# STK10 Serine/threonine-protein kinase 10, Homo sapiens [O94804] (entries 1 to 264 of 794)

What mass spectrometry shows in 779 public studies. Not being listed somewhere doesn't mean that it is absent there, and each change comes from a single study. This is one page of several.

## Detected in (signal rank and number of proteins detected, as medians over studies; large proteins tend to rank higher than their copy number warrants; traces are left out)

• MUTZ-3 cells: no. 110 of 4200 (1 study)
• TEX cells: no. 140 of 6800 (1 study)
• THP-1 macrophages (Homo sapiens with Vaccinia virus): no. 180 of 7200 (1 study)
• pleura: no. 250 of 5500 (1 study)
• WM239A cells: no. 360 of 7200 (1 study)
• NCI-H929 cells: no. 410 of 8500 (1 study)
• intermediate monocytes: no. 300 of 4100 (1 study)
• KBM-7 cells: no. 420 of 7500 (1 study)
• CD4+CCR6+ T cells: no. 400 of 5000 (1 study)
• T2 cells: no. 400 of 4700 (1 study)
• CD34+ hematopoietic stem/progenitor cells: no. 500 of 7000 (1 study)
• luminal progenitor cells: no. 460 of 5800 (1 study)
• spleen: no. 350 of 3200 (1 study)
• HFFF2 cells: no. 510 of 6700 (1 study)
• CD3+ T cells: no. 350 of 3100 (1 study)
• fibroblasts (Homo sapiens with Murine respirovirus): no. 560 of 7300 (1 study)
• OCI-Ly1 cells: no. 600 of 7900 (1 study)
• regulatory T cells: no. 380 of 3100 (1 study)
• THP-1 cells (Homo sapiens with Mycobacterium marinum): no. 390 of 3100 (1 study)
• neutrophils: no. 390 of 2900 (5 studies, 83 to 1100)
• peripheral blood mononuclear cells: no. 560 of 5900 (5 studies, 94 to 1500)
• SEM cells: no. 660 of 8100 (1 study)
• HFFF-TERT fibroblasts: no. 620 of 6900 (2 studies, 500 to 730)
• RC-K8 cells: no. 660 of 7800 (1 study)
• K029A cells: no. 610 of 6600 (1 study)
• THP-1 macrophages: no. 530 of 4800 (10 studies, middle half 410 to 610)
• HFFF-TERT fibroblasts (Homo sapiens with Vaccinia virus): no. 640 of 6900 (2 studies, 520 to 750)
• JJN-3 cells: no. 700 of 8400 (1 study)
• conventional CD4+ T cells: no. 420 of 3000 (1 study)
• HFFF-TERT fibroblasts (Homo sapiens with human cytomegalovirus): no. 610 of 5800 (1 study)
• THP-1 cells (Homo sapiens with Semliki Forest virus): no. 580 of 4900 (1 study)
• memory T cells: no. 620 of 5500 (1 study)
• blood neutrophils: no. 510 of 3500 (10 studies, middle half 450 to 760)
• PLB-985 cells: no. 670 of 5900 (1 study)
• U1 cells (Homo sapiens with Human immunodeficiency virus 1): no. 710 of 6400 (1 study)
• KG-1a cells: no. 690 of 6000 (1 study)
• naive T cells: no. 660 of 5400 (1 study)
• CD4+ T cells: no. 650 of 5200 (4 studies, 600 to 3300)
• activated CD4+ T cells: no. 530 of 3400 (1 study)
• monocyte-derived dendritic cells: no. 420 of 2100 (1 study)
• kidney tubular epithelial cells: no. 880 of 9200 (1 study)
• monocytes: no. 510 of 2900 (4 studies, 260 to 940)
• umbilical cord blood: no. 440 of 2200 (1 study)
• KG-1 cells: no. 740 of 6000 (1 study)
• MRC-5 cells (Homo sapiens with Simian adenovirus Y25 with Severe acute respiratory syndrome coronavirus 2): no. 740 of 5900 (1 study)
• fibroblasts (Homo sapiens with human cytomegalovirus): no. 780 of 6600 (1 study)
• giant cell tumor of bone cells: no. 810 of 7000 (1 study)
• blood platelets: no. 550 of 3200 (3 studies, 280 to 1000)
• foreskin fibroblasts: no. 840 of 7200 (1 study)
• NALM-6 cells: no. 900 of 8100 (1 study)
• SD-1 cells: no. 760 of 5700 (1 study)
• LM2 cells: no. 870 of 7400 (1 study)
• low-density neutrophils: no. 590 of 3200 (1 study)
• mammary epithelial and breast cancer cell lines: no. 690 of 4300 (1 study)
• LX-2 cells: no. 920 of 7300 (2 studies, 780 to 1100)
• SIG-M5 cells: no. 820 of 5800 (1 study)
• macrophages: no. 670 of 3600 (2 studies, 560 to 780)
• MEL202 R625G-DEG cells: no. 990 of 7900 (1 study)
• fibroblasts: no. 960 of 7300 (3 studies, 570 to 3400)
• AML cells: no. 860 of 5800 (4 studies, 460 to 1500)
• CD8+ T cell clones: no. 610 of 2800 (1 study)
• HFFF2 cells (Homo sapiens with Human betaherpesvirus 5): no. 960 of 6800 (1 study)
• urothelial cells: no. 1000 of 7500 (1 study)
• lymphoblastoid cells: no. 720 of 3600 (2 studies, 630 to 800)
• urothelial cells (Homo sapiens with BK polyomavirus): no. 1100 of 7500 (1 study)
• osteoblasts: no. 1000 of 7100 (1 study)
• T cells: no. 760 of 3900 (6 studies, 480 to 990)
• NB4 cells: no. 870 of 4900 (2 studies, 680 to 1100)
• cultured breast cell line: no. 1000 of 6900 (1 study)
• CD8+ CAR-T cells: no. 1000 of 6400 (1 study)
• pericytes: no. 1000 of 6500 (1 study)
• SW1990 cells: no. 1100 of 7000 (1 study)
• mesangial cells: no. 1100 of 6800 (1 study)
• pericytes (Homo sapiens with Human immunodeficiency virus 1 with Severe acute respiratory syndrome coronavirus 2): no. 1100 of 6500 (1 study)
• peripheral blood leukocytes: no. 830 of 4100 (1 study)
• blood serum: no. 480 of 1300 (1 study)
• SKM-1 cells: no. 1000 of 6000 (1 study)
• pericytes (Homo sapiens with Severe acute respiratory syndrome coronavirus 2): no. 1100 of 6500 (1 study)
• EOL-1 cells: no. 1000 of 5900 (1 study)
• induced regulatory T cells: no. 790 of 3500 (1 study)
• MM6 cells: no. 1000 of 5900 (1 study)
• iPSC-derived astrocytes (Homo sapiens with JC polyomavirus): no. 1200 of 7600 (1 study)
• CD8+ T cells: no. 660 of 2400 (4 studies, 490 to 1900)
• RS4;11 cells: no. 1000 of 5800 (1 study)
• THP-1 cells: no. 920 of 4400 (19 studies, middle half 670 to 1200)
• HaCaT cells (Homo sapiens with Human alphaherpesvirus 1): no. 1100 of 5800 (1 study)
• HMy2.C1R cells: no. 1200 of 7700 (1 study)
• synovial membrane: no. 1200 of 7000 (1 study)
• UPMM2 cells: no. 770 of 3000 (1 study)
• mesenchymal stem cells: no. 1100 of 6300 (3 studies, 670 to 2200)
• PANC-1 and stellate cell co-culture: no. 670 of 2200 (1 study)
• Mono-Mac-6 cells: no. 1100 of 6000 (1 study)
• renal proximal tubular epithelial cells: no. 1200 of 7500 (1 study)
• UPMD2 cells: no. 820 of 3200 (1 study)
• naive B cells: no. 840 of 3300 (2 studies, 700 to 970)
• tumor-associated macrophages: no. 1000 of 4700 (2 studies, 560 to 1500)
• U937 cells: no. 1100 of 5400 (6 studies, 550 to 1800)
• PL-21 cells: no. 1100 of 5700 (1 study)
• renal proximal tubular epithelial cells (Homo sapiens with BK polyomavirus): no. 1300 of 7500 (1 study)
• liver sinusoidal endothelial cells: no. 1300 of 6800 (1 study)
• placenta barrier model: no. 1300 of 7000 (1 study)
• iPSC-derived myoblasts: no. 1200 of 5700 (1 study)
• platelets: no. 920 of 3500 (5 studies, 370 to 1600)
• skin-derived mast cells: no. 1000 of 4100 (1 study)
• OCI-AML2 cells: no. 1100 of 5200 (2 studies, 980 to 1300)
• monocyte-derived macrophages: no. 980 of 3900 (10 studies, middle half 690 to 1300)
• SK-MEL-28 cells: no. 1300 of 7000 (2 studies, 500 to 2100)
• monocyte-derived mature dendritic cells: no. 1000 of 3900 (1 study)
• iPSC-derived macrophages: no. 1100 of 4500 (4 studies, 680 to 3900)
• coronary artery endothelial cells: no. 1100 of 4800 (1 study)
• trophectoderm-like cells: no. 1500 of 8600 (1 study)
• cortical neurons: no. 760 of 2200 (1 study)
• mature monocyte-derived dendritic cells: no. 1000 of 3800 (1 study)
• B cells: no. 880 of 2900 (3 studies, 220 to 1600)
• chronic lymphocytic leukemia cells: no. 1000 of 3800 (3 studies, 1000 to 1200)
• ML-2 cells: no. 1300 of 5800 (1 study)
• monocytes (Homo sapiens with Zika virus): no. 900 of 2800 (1 study)
• UT-7 cells: no. 1300 of 5900 (1 study)
• thymus: no. 940 of 3100 (1 study)
• SK-MEL-2 cells: no. 1400 of 6600 (1 study)
• MFM223 and MDA-MB-231 cells: no. 1400 of 6900 (1 study)
• Caco-2 cells: no. 1400 of 6800 (3 studies, 1400 to 4100)
• MM.1S cells: no. 1300 of 5600 (8 studies, middle half 860 to 1600)
• Ramos cells: no. 1300 of 5500 (4 studies, 590 to 1700)
• bronchoalveolar lavage fluid: no. 1200 of 4600 (1 study)
• UPMM3 cells: no. 1000 of 3200 (1 study)
• trophoblast stem cells: no. 1300 of 5200 (2 studies, 840 to 1700)
• CHME3 cells: no. 1100 of 3800 (1 study)
• bone marrow: no. 1100 of 3800 (2 studies, 730 to 1500)
• OKF6/TERT1 cells: no. 1200 of 4100 (1 study)
• iPSC-derived microglia: no. 1400 of 6500 (3 studies, 260 to 1500)
• NBL-S cells: no. 1100 of 3900 (1 study)
• vertebra: no. 1400 of 5700 (1 study)
• HEL92.1.7 cells: no. 1400 of 5800 (1 study)
• OCI cells: no. 980 of 2900 (1 study)
• monocyte-derived mature dendritic cells (Homo sapiens with Human alphaherpesvirus 1): no. 1100 of 3900 (1 study)
• monocyte-derived mature dendritic cells (Homo sapiens with Human alphaherpesvirus 2): no. 1100 of 3900 (1 study)
• mature monocyte-derived dendritic cells (Homo sapiens with human herpesvirus 2): no. 1100 of 3800 (1 study)
• dermal lymphatic endothelial cells: no. 1300 of 4600 (1 study)
• 1BR3-hTERT cells: no. 1600 of 7400 (1 study)
• OCI-AML5 cells: no. 1400 of 5900 (1 study)
• leukemic stem/progenitor cells: no. 1600 of 7800 (1 study)
• HL-60 cells: no. 1400 of 5400 (5 studies, 990 to 2400)
• HEL cells: no. 1400 of 5500 (1 study)
• metastatic pancreatic ductal adenocarcinoma tumor: no. 1600 of 7000 (1 study)
• pelvis: no. 1400 of 5400 (1 study)
• MCF7-TR cells: no. 680 of 1300 (1 study)
• endothelial colony forming cells: no. 1800 of 8300 (1 study)
• BT-20 cells: no. 1700 of 8100 (1 study)
• OVCAR-8 cells: no. 1500 of 6300 (2 studies, 1100 to 2000)
• pancreatic tumor: no. 1800 of 8200 (2 studies, 1500 to 2000)
• cultured cancer cells: no. 1800 of 8300 (1 study)
• sputum: no. 1000 of 2600 (1 study)
• BT-549 cells: no. 1700 of 7200 (2 studies, 1000 to 2300)
• SiHa cells (Homo sapiens with Human papillomavirus type 16): no. 1200 of 3900 (1 study)
• cholangiocytes: no. 1700 of 7500 (1 study)
• mobilized peripheral blood CD34+ cells: no. 1800 of 8300 (1 study)
• dermal microvascular endothelial cells: no. 1600 of 6700 (2 studies, 750 to 2500)
• MRC-5 cells: no. 1400 of 4700 (2 studies, 760 to 2000)
• HSB-2 cells: no. 1200 of 3300 (1 study)
• osteosarcoma cells: no. 1700 of 7100 (1 study)
• peripheral blood AML blasts: no. 1500 of 5500 (1 study)
• endothelial cells: no. 1300 of 4300 (1 study)
• AMO-1 cells: no. 1300 of 3900 (2 studies, 940 to 1600)
• microglia: no. 1700 of 7200 (1 study)
• CD4+ CAR-T cells: no. 1500 of 5100 (1 study)
• peripheral blood leukemia cells: no. 1500 of 5600 (3 studies, 1400 to 1600)
• 1321N1 cells: no. 2100 of 11000 (1 study)
• melanoma: no. 1800 of 7300 (3 studies, 880 to 2300)
• KM12 cells: no. 1400 of 4300 (1 study)
• OECM-1 cells: no. 1700 of 6700 (1 study)
• A375 cells: no. 1600 of 6000 (13 studies, middle half 1200 to 1900)
• MD55A3 cells: no. 1800 of 7700 (1 study)
• lung: no. 1600 of 6100 (4 studies, 1400 to 2100)
• circulating osteoprogenitor cells: no. 1100 of 2900 (1 study)
• lentoid bodies: no. 2000 of 8700 (1 study)
• MDA-MB-231 cells: no. 1500 of 4700 (31 studies, middle half 890 to 1900)
• 451Lu cells: no. 1400 of 4000 (1 study)
• bronchial epithelial cells (Homo sapiens with Severe acute respiratory syndrome-related coronavirus): no. 1600 of 5400 (1 study)
• MV4-11 cells: no. 1800 of 6300 (6 studies, 950 to 2500)
• SK-MEL-239 cells: no. 1500 of 4700 (1 study)
• T24 cells: no. 1900 of 7700 (2 studies, 1100 to 2800)
• AsPC-1 cells: no. 1600 of 5300 (2 studies, 1300 to 1900)
• iPSC-derived endothelial cells: no. 1800 of 6700 (1 study)
• tumor: no. 1800 of 6200 (1 study)
• CD34+ bone marrow cells: no. 1400 of 4100 (1 study)
• JeKo-1 cells: no. 1700 of 5500 (1 study)
• acute myeloid leukemia cells: no. 1500 of 4300 (1 study)
• cardiac fibroblasts: no. 1400 of 3900 (1 study)
• AC16 cells (Homo sapiens with Severe acute respiratory syndrome coronavirus 2): no. 1500 of 4400 (1 study)
• A375R cells: no. 1700 of 5600 (1 study)
• ME-1 cells: no. 1700 of 5800 (1 study)
• skin fibroblasts: no. 1500 of 4300 (6 studies, 750 to 2300)
• OCI-AML3 cells: no. 1500 of 4300 (3 studies, 1200 to 2200)
• bone marrow mesenchymal stem cells: no. 1700 of 5500 (2 studies, 920 to 2500)
• MOLT-16 cells: no. 1300 of 3400 (1 study)
• SCC61 cells: no. 1300 of 3300 (1 study)
• H441 cells: no. 2100 of 7700 (2 studies, 1700 to 2400)
• PSN1 cells: no. 2200 of 8900 (1 study)
• WI-38 cells: no. 1200 of 2500 (1 study)
• placental villi: no. 1300 of 3200 (1 study)
• HFFF-TERT fibroblasts (Homo sapiens with Human betaherpesvirus 5): no. 2000 of 7000 (2 studies, 1600 to 2300)
• GAMG cells: no. 2000 of 7000 (2 studies)
• pelvis bone marrow: no. 1800 of 5500 (1 study)
• mature monocyte-derived dendritic cells (Homo sapiens with human herpesvirus 1): no. 1500 of 3800 (1 study)
• TIG-3 cells: no. 1900 of 6700 (1 study)
• sonicate fluid: no. 1200 of 2700 (1 study)
• bronchial epithelial cells (Homo sapiens with Severe acute respiratory syndrome coronavirus 2): no. 1800 of 5400 (1 study)
• HCCLM3 cells: no. 1800 of 5800 (1 study)
• Hs 766T cells: no. 1300 of 2700 (1 study)
• LP-1 cells: no. 2200 of 8100 (1 study)
• MDA-MB-231-LM2 cells: no. 1800 of 5600 (1 study)
• bone marrow leukemic blasts: no. 1100 of 2200 (1 study)
• KM12L4a cells: no. 1900 of 5600 (1 study)
• HLE-B3 cells: no. 1700 of 4600 (1 study)
• MCF7 and T47D cells: no. 2100 of 7400 (1 study)
• limbal epithelial stem cells: no. 1600 of 4100 (1 study)
• Hs 578T cells: no. 1900 of 5600 (2 studies, 1800 to 2000)
• iPSC-derived cardioids: no. 1700 of 4600 (1 study)
• SET-2 cells: no. 1900 of 5900 (1 study)
• ovarian clear cell carcinoma cells: no. 2000 of 6100 (1 study)
• C1R cells: no. 1200 of 2200 (1 study)
• midbrain organoids: no. 2000 of 6300 (1 study)
• gingival crevicular fluid (Homo sapiens with microbial community): no. 1300 of 2500 (1 study)
• aortic smooth muscle cells: no. 1800 of 5300 (1 study)
• bone marrow plasma cells: no. 1800 of 4900 (2 studies, 1200 to 2400)
• AML blasts: no. 2000 of 5800 (2 studies, 1100 to 2800)
• A549-ACE2 cells: no. 2000 of 6300 (1 study)
• HaCaT cells: no. 2200 of 7100 (4 studies, 1000 to 2900)
• A-498 cells: no. 2200 of 7400 (1 study)
• tonsil: no. 1800 of 5000 (1 study)
• BJ-5ta cells: no. 2100 of 6400 (1 study)
• vertebra bone marrow: no. 2000 of 5400 (1 study)
• Kasumi-1 cells: no. 1800 of 4500 (3 studies, 1700 to 2500)
• KM12SM cells: no. 2200 of 6700 (1 study)
• blood: no. 1600 of 3400 (1 study)
• HFE145 cells: no. 1300 of 2400 (1 study)
• RCC4 cells: no. 2100 of 6300 (1 study)
• keratinocytes: no. 1700 of 4100 (6 studies, 1200 to 2200)
• LPS141 cells: no. 2200 of 6600 (1 study)
• stratum corneum: no. 1600 of 3500 (1 study)
• skull bone marrow: no. 1800 of 4300 (1 study)
• T-ALL cells: no. 1900 of 4800 (2 studies, 1500 to 2300)
• astrocytes (Homo sapiens with Severe acute respiratory syndrome coronavirus 2): no. 2100 of 5600 (1 study)
• pancreatic cancer cells: no. 2200 of 6300 (3 studies, 1700 to 4300)
• A549 cells (Homo sapiens with Simian adenovirus Y25 with Severe acute respiratory syndrome coronavirus 2): no. 2200 of 6400 (1 study)
• H226 cells: no. 1500 of 3100 (1 study)
• KYSE-270 cells: no. 2500 of 8300 (1 study)
• pancreatic neuroendocrine neoplasm: no. 2300 of 7000 (1 study)
• HUVEC-CS cells: no. 2100 of 5900 (1 study)
• 3D bone model: no. 1600 of 3300 (1 study)
• SUM159PT cells: no. 2200 of 6000 (4 studies, 1700 to 3100)
• HPAF-II cells: no. 2000 of 4900 (1 study)
• BLM cells: no. 2500 of 7700 (1 study)
• SQ20B cells: no. 1600 of 3200 (1 study)
• MOLM-13 cells: no. 2000 of 4800 (4 studies, 980 to 2600)
• KM12C cells: no. 2300 of 6800 (1 study)
• SNU-423 cells: no. 2300 of 6600 (1 study)
• cardiac endothelial cells: no. 2600 of 8400 (1 study)
• carotid atherosclerotic plaque: no. 1900 of 4400 (1 study)
• blood outgrowth endothelial cells: no. 2600 of 8300 (1 study)
• MelJuSo cells: no. 2000 of 5000 (2 studies, 1800 to 2300)
• RKO cells: no. 2100 of 5600 (8 studies, middle half 1800 to 2400)
• MCF10A cells: no. 2500 of 7300 (4 studies, 1400 to 2900)